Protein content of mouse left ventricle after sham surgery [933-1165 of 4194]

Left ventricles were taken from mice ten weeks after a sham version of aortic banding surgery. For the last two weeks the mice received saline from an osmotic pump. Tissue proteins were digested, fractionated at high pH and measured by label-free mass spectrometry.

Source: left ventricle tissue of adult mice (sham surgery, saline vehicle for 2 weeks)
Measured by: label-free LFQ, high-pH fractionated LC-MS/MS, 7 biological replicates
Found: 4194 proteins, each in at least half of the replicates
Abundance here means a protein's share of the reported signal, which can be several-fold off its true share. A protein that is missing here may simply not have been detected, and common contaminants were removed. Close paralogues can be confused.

933. Pa2g4 (Proliferation-associated protein 2G4): 84 ppm
934. Aldh1b1 (Aldehyde dehydrogenase X, mitochondrial): 84 ppm
935. Bola1 (BolA-like protein 1): 84 ppm
936. Dnajc19 (Mitochondrial import inner membrane translocase subunit TIM14): 83 ppm
937. Glrx (Glutaredoxin-1): 83 ppm
938. Rpl36 (Large ribosomal subunit protein eL36): 83 ppm
939. Cul5 (Cullin-5): 83 ppm
940. Actn1 (Alpha-actinin-1): 83 ppm
941. Pcbp2 (Poly(rC)-binding protein 2): 83 ppm
942. Capn2 (Calpain-2 catalytic subunit): 83 ppm
943. Clpp (ATP-dependent Clp protease proteolytic subunit, mitochondrial): 83 ppm
944. Glg1 (Golgi apparatus protein 1): 83 ppm
945. Mlip (Muscular LMNA-interacting protein): 83 ppm
946. Psmb1 (Proteasome subunit beta type-1): 82 ppm
947. Chchd6 (MICOS complex subunit Mic25): 82 ppm
948. Eif4b (Eukaryotic translation initiation factor 4B): 82 ppm
949. Gpx1 (Glutathione peroxidase 1): 82 ppm
950. Dtna (Dystrobrevin alpha): 82 ppm
951. Anxa4 (Annexin A4): 82 ppm
952. Sars1 (Serine--tRNA ligase, cytoplasmic): 82 ppm
953. Napa (Alpha-soluble NSF attachment protein): 81 ppm
954. Mdp1 (Magnesium-dependent phosphatase 1): 81 ppm
955. Rab21 (Ras-related protein Rab-21): 81 ppm
956. Acacb (Acetyl-CoA carboxylase 2): 81 ppm
957. Gspt1/Gspt2 (Eukaryotic peptide chain release factor GTP-binding subunit ERF3A): 81 ppm
958. Isca2 (Iron-sulfur cluster assembly 2 homolog, mitochondrial): 81 ppm
959. Tuba8 (Tubulin alpha-8 chain): 81 ppm
960. Bpgm (Bisphosphoglycerate mutase): 81 ppm
961. Ppp2ca (Serine/threonine-protein phosphatase 2A catalytic subunit alpha isoform): 80 ppm
962. Snx3 (Sorting nexin-3): 80 ppm
963. Rps10 (Small ribosomal subunit protein eS10): 80 ppm
964. S100a11 (Protein S100-A11): 80 ppm
965. Lrpap1 (Alpha-2-macroglobulin receptor-associated protein): 80 ppm
966. Serhl (Serine hydrolase-like protein): 79 ppm
967. Amacr (Alpha-methylacyl-CoA racemase): 79 ppm
968. Nol3 (Nucleolar protein 3): 79 ppm
969. Dnm2 (Dynamin-2): 79 ppm
970. Myh7 (Myosin-7): 78 ppm
971. Tpr (Nucleoprotein TPR): 78 ppm
972. Mgll (Monoglyceride lipase): 78 ppm
973. Asph (Aspartyl/asparaginyl beta-hydroxylase): 78 ppm
974. Cmpk1 (UMP-CMP kinase): 78 ppm
975. Sh3glb1 (Endophilin-B1): 78 ppm
976. F2 (Prothrombin): 78 ppm
977. Echdc3 (Enoyl-CoA hydratase domain-containing protein 3, mitochondrial): 78 ppm
978. Pdcd5 (Programmed cell death protein 5): 77 ppm
979. Lpp (Lipoma-preferred partner homolog): 77 ppm
980. Itih2 (Inter-alpha-trypsin inhibitor heavy chain H2): 77 ppm
981. Spg7 (Mitochondrial inner membrane m-AAA protease component paraplegin): 77 ppm
982. Nedd4 (E3 ubiquitin-protein ligase NEDD4): 77 ppm
983. Clpb (Mitochondrial disaggregase): 77 ppm
984. Twf2 (Twinfilin-2): 77 ppm
985. Pls3 (Plastin-3): 76 ppm
986. Cpox (Oxygen-dependent coproporphyrinogen-III oxidase, mitochondrial): 76 ppm
987. Spta1 (Spectrin alpha chain, erythrocytic 1): 76 ppm
988. Ca1 (Carbonic anhydrase 1): 76 ppm
989. Rpl9 (Large ribosomal subunit protein uL6): 76 ppm
990. Usp14 (Ubiquitin carboxyl-terminal hydrolase 14): 75 ppm
991. Sptb (Spectrin beta chain, erythrocytic): 75 ppm
992. Sumo2 (Small ubiquitin-related modifier 2): 75 ppm
993. Psmd3 (26S proteasome non-ATPase regulatory subunit 3): 75 ppm
994. Txnrd1 (Thioredoxin reductase 1, cytoplasmic): 75 ppm
995. Capns1 (Calpain small subunit 1): 75 ppm
996. Tst (Thiosulfate sulfurtransferase): 75 ppm
997. Impa1 (Inositol monophosphatase 1): 75 ppm
998. Gpt (Alanine aminotransferase 1): 74 ppm
999. Iars1 (Isoleucine--tRNA ligase, cytoplasmic): 74 ppm
1000. Dnajb4 (DnaJ homolog subfamily B member 4): 74 ppm
1001. Rab1b (Ras-related protein Rab-1B): 74 ppm
1002. Mrpl37 (Large ribosomal subunit protein mL37): 74 ppm
1003. Tacc2 (Transforming acidic coiled-coil-containing protein 2): 73 ppm
1004. Comt (Catechol O-methyltransferase): 73 ppm
1005. Arcn1 (Coatomer subunit delta): 73 ppm
1006. Rps21 (Small ribosomal subunit protein eS21): 72 ppm
1007. Gk (Glycerol kinase): 72 ppm
1008. Fxn (Frataxin, mitochondrial): 72 ppm
1009. Nudc (Nuclear migration protein nudC): 72 ppm
1010. Mtch2 (Mitochondrial carrier homolog 2): 72 ppm
1011. Cryz (Quinone oxidoreductase): 72 ppm
1012. Mrpl11 (Large ribosomal subunit protein uL11m): 72 ppm
1013. Gys1 (Glycogen [starch] synthase, muscle): 72 ppm
1014. Agk (Acylglycerol kinase, mitochondrial): 72 ppm
1015. Msrb3 (Methionine-R-sulfoxide reductase B3, mitochondrial): 72 ppm
1016. Gdi1 (Rab GDP dissociation inhibitor alpha): 72 ppm
1017. Plin2 (Perilipin-2): 71 ppm
1018. Tom1 (Target of Myb1 membrane trafficking protein): 71 ppm
1019. Psmb7 (Proteasome subunit beta type-7): 71 ppm
1020. Gnas (Guanine nucleotide-binding protein G(s) subunit alpha isoforms short): 71 ppm
1021. As3mt (Arsenite methyltransferase): 71 ppm
1022. Itih1 (Inter-alpha-trypsin inhibitor heavy chain H1): 71 ppm
1023. Dap3 (Small ribosomal subunit protein mS29): 71 ppm
1024. Itih3 (Inter-alpha-trypsin inhibitor heavy chain H3): 71 ppm
1025. Spag9 (C-Jun-amino-terminal kinase-interacting protein 4): 70 ppm
1026. Htra2 (Serine protease HTRA2, mitochondrial): 70 ppm
1027. Rpl36a (Large ribosomal subunit protein eL42): 70 ppm
1028. Cstb (Cystatin-B): 70 ppm
1029. Aars1 (Alanine--tRNA ligase, cytoplasmic): 70 ppm
1030. Gpd2 (Glycerol-3-phosphate dehydrogenase, mitochondrial): 70 ppm
1031. Clic5 (Chloride intracellular channel protein 5): 70 ppm
1032. Rab14 (Ras-related protein Rab-14): 70 ppm
1033. RTRAF (RNA transcription, translation and transport factor protein): 70 ppm
1034. Lama4 (Laminin subunit alpha-4): 70 ppm
1035. Ddx39b (Spliceosome RNA helicase Ddx39b): 70 ppm
1036. Ehbp1l1 (EH domain-binding protein 1-like protein 1): 70 ppm
1037. Mrpl3 (Large ribosomal subunit protein uL3m): 69 ppm
1038. Tpd52l2 (Tumor protein D54): 69 ppm
1039. Mpst (3-mercaptopyruvate sulfurtransferase): 69 ppm
1040. Arpc4 (Actin-related protein 2/3 complex subunit 4): 69 ppm
1041. Ube2m (NEDD8-conjugating enzyme Ubc12): 69 ppm
1042. Cmc2 (COX assembly mitochondrial protein 2 homolog): 69 ppm
1043. Fam210a (Protein FAM210A): 69 ppm
1044. Hyou1 (Hypoxia up-regulated protein 1): 69 ppm
1045. Dmac2l (ATP synthase subunit s, mitochondrial): 69 ppm
1046. Septin11 (Septin-11): 69 ppm
1047. Oxsr1 (Serine/threonine-protein kinase OSR1): 69 ppm
1048. Mapre1 (Microtubule-associated protein RP/EB family member 1): 69 ppm
1049. Akap1 (A-kinase anchor protein 1, mitochondrial): 69 ppm
1050. Trip10 (Cdc42-interacting protein 4): 69 ppm
1051. Sri (Sorcin): 69 ppm
1052. Slc12a7 (Solute carrier family 12 member 7): 69 ppm
1053. Eif3h (Eukaryotic translation initiation factor 3 subunit H): 68 ppm
1054. Tppp3 (Tubulin polymerization-promoting protein family member 3): 68 ppm
1055. Rnf114 (E3 ubiquitin-protein ligase RNF114): 68 ppm
1056. Sh3bgr (SH3 domain-binding glutamic acid-rich protein): 68 ppm
1057. Farsb (Phenylalanine--tRNA ligase beta subunit): 68 ppm
1058. Ank3 (Ankyrin-3): 68 ppm
1059. Abce1 (ATP-binding cassette sub-family E member 1): 68 ppm
1060. Mrpl46 (Large ribosomal subunit protein mL46): 68 ppm
1061. Dnajc8 (DnaJ homolog subfamily C member 8): 68 ppm
1062. Gsr (Glutathione reductase, mitochondrial): 68 ppm
1063. Ranbp1 (Ran-specific GTPase-activating protein): 68 ppm
1064. Lzic (Protein LZIC): 68 ppm
1065. Coa7 (Cytochrome c oxidase assembly factor 7): 68 ppm
1066. Otub1 (Ubiquitin thioesterase OTUB1): 67 ppm
1067. Lasp1 (LIM and SH3 domain protein 1): 67 ppm
1068. Rpl23 (Large ribosomal subunit protein uL14): 67 ppm
1069. Vwa5a (von Willebrand factor A domain-containing protein 5A): 67 ppm
1070. Mrps30 (Large ribosomal subunit protein mL65): 67 ppm
1071. Aldh1a1 (Aldehyde dehydrogenase 1A1): 67 ppm
1072. Dynll2 (Dynein light chain 2, cytoplasmic): 67 ppm
1073. Strap (Serine-threonine kinase receptor-associated protein): 67 ppm
1074. Clpx (ATP-dependent clpX-like chaperone, mitochondrial): 67 ppm
1075. Rps15 (Small ribosomal subunit protein uS19): 67 ppm
1076. Aldh7a1 (Alpha-aminoadipic semialdehyde dehydrogenase): 67 ppm
1077. Upf1 (Regulator of nonsense transcripts 1): 67 ppm
1078. Sgcg (Gamma-sarcoglycan): 67 ppm
1079. Slc25a42 (Mitochondrial coenzyme A transporter SLC25A42): 66 ppm
1080. Txndc17 (Thioredoxin domain-containing protein 17): 66 ppm
1081. Slk (STE20-like serine/threonine-protein kinase): 66 ppm
1082. Arpc2 (Actin-related protein 2/3 complex subunit 2): 66 ppm
1083. Inhca (Inhibitor of carbonic anhydrase): 66 ppm
1084. Lars2 (Probable leucine--tRNA ligase, mitochondrial): 66 ppm
1085. Psme2 (Proteasome activator complex subunit 2): 66 ppm
1086. Hrg (Histidine-rich glycoprotein): 66 ppm
1087. Limch1 (LIM and calponin homology domains-containing protein 1): 65 ppm
1088. Ecpas (Proteasome adapter and scaffold protein ECM29): 65 ppm
1089. Hp1bp3 (Heterochromatin protein 1-binding protein 3): 65 ppm
1090. F13a1 (Coagulation factor XIII A chain): 65 ppm
1091. Npm1 (Nucleophosmin): 65 ppm
1092. Hars1 (Histidine--tRNA ligase, cytoplasmic): 65 ppm
1093. Rsu1 (Ras suppressor protein 1): 65 ppm
1094. Ssbp1 (Single-stranded DNA-binding protein, mitochondrial): 65 ppm
1095. Cdc37 (Hsp90 co-chaperone Cdc37): 65 ppm
1096. Caprin1 (Caprin-1): 64 ppm
1097. Vars1 (Valine--tRNA ligase): 64 ppm
1098. Tmod1 (Tropomodulin-1): 64 ppm
1099. Picalm (Phosphatidylinositol-binding clathrin assembly protein): 64 ppm
1100. Ddb1 (DNA damage-binding protein 1): 64 ppm
1101. Mtfr1l (Mitochondrial fission regulator 1-like): 64 ppm
1102. Ppl (Periplakin): 64 ppm
1103. Skp1 (S-phase kinase-associated protein 1): 64 ppm
1104. Lyrm4 (LYR motif-containing protein 4): 64 ppm
1105. Sco1 (Protein SCO1 homolog, mitochondrial): 63 ppm
1106. Mrpl15 (Large ribosomal subunit protein uL15m): 63 ppm
1107. Rtn4 (Reticulon-4): 63 ppm
1108. Uso1 (General vesicular transport factor p115): 63 ppm
1109. Mff (Mitochondrial fission factor): 63 ppm
1110. Sugt1 (Protein SGT1 homolog): 63 ppm
1111. Dusp3 (Dual specificity protein phosphatase 3): 63 ppm
1112. Uchl1 (Ubiquitin carboxyl-terminal hydrolase isozyme L1): 63 ppm
1113. Hspb8 (Heat shock protein beta-8): 63 ppm
1114. Snx2 (Sorting nexin-2): 63 ppm
1115. Tbca (Tubulin-specific chaperone A): 62 ppm
1116. Psmd6 (26S proteasome non-ATPase regulatory subunit 6): 62 ppm
1117. Tns2 (Tensin-2): 62 ppm
1118. Pmm2 (Phosphomannomutase 2): 62 ppm
1119. Eif2s2 (Eukaryotic translation initiation factor 2 subunit 2): 62 ppm
1120. Tmsb10 (Thymosin beta-10): 62 ppm
1121. Podxl (Podocalyxin): 61 ppm
1122. Fdx1 (Adrenodoxin, mitochondrial): 61 ppm
1123. Sord (Sorbitol dehydrogenase): 61 ppm
1124. Pex19 (Peroxisomal biogenesis factor 19): 61 ppm
1125. Dhrs11 (Dehydrogenase/reductase SDR family member 11): 61 ppm
1126. Eif2s1 (Eukaryotic translation initiation factor 2 subunit 1): 61 ppm
1127. Epb41l2 (Band 4.1-like protein 2): 61 ppm
1128. Fbp2 (Fructose-1,6-bisphosphatase isozyme 2): 61 ppm
1129. Plin5 (Perilipin-5): 61 ppm
1130. Septin9 (Septin-9): 61 ppm
1131. Myo18a (Unconventional myosin-XVIIIa): 61 ppm
1132. Ppp5c (Serine/threonine-protein phosphatase 5): 61 ppm
1133. Dhdh (Trans-1,2-dihydrobenzene-1,2-diol dehydrogenase): 61 ppm
1134. Cars2 (Probable cysteine--tRNA ligase, mitochondrial): 61 ppm
1135. Prep (Prolyl endopeptidase): 60 ppm
1136. Epb41 (Protein 4.1): 60 ppm
1137. Arpc1a (Actin-related protein 2/3 complex subunit 1A): 60 ppm
1138. Mtfp1 (Mitochondrial fission process protein 1): 60 ppm
1139. Ptms (Parathymosin): 60 ppm
1140. Tcap (Telethonin): 59 ppm
1141. Apoc1 (Apolipoprotein C-I): 59 ppm
1142. Mrpl28 (Large ribosomal subunit protein bL28m): 59 ppm
1143. Vps35 (Vacuolar protein sorting-associated protein 35): 59 ppm
1144. Mrpl9 (Large ribosomal subunit protein bL9m): 59 ppm
1145. Eif4g2 (Eukaryotic translation initiation factor 4 gamma 2): 59 ppm
1146. Ttc38 (Tetratricopeptide repeat protein 38): 59 ppm
1147. Fah (Fumarylacetoacetase): 59 ppm
1148. Mbnl1 (Muscleblind-like protein 1): 58 ppm
1149. Gng12 (Guanine nucleotide-binding protein G(I)/G(S)/G(O) subunit gamma-12): 58 ppm
1150. Zyx (Zyxin): 58 ppm
1151. Ap2m1 (AP-2 complex subunit mu): 58 ppm
1152. Gimap4 (GTPase IMAP family member 4): 58 ppm
1153. Pm20d2 (Xaa-Arg dipeptidase): 58 ppm
1154. Eml1 (Echinoderm microtubule-associated protein-like 1): 58 ppm
1155. Ppp1r12b (Protein phosphatase 1 regulatory subunit 12B): 58 ppm
1156. Rad23b (UV excision repair protein RAD23 homolog B): 58 ppm
1157. Tpp2 (Tripeptidyl-peptidase 2): 58 ppm
1158. Mylk (Myosin light chain kinase, smooth muscle): 58 ppm
1159. Ckap5 (Cytoskeleton-associated protein 5): 58 ppm
1160. Btf3l4 (Transcription factor BTF3 homolog 4): 58 ppm
1161. Atp6v1a (V-type proton ATPase catalytic subunit A): 58 ppm
1162. Mrpl41 (Large ribosomal subunit protein mL41): 58 ppm
1163. Ctbp1 (C-terminal-binding protein 1): 57 ppm
1164. Alad (Delta-aminolevulinic acid dehydratase): 57 ppm
1165. Copb2 (Coatomer subunit beta'): 57 ppm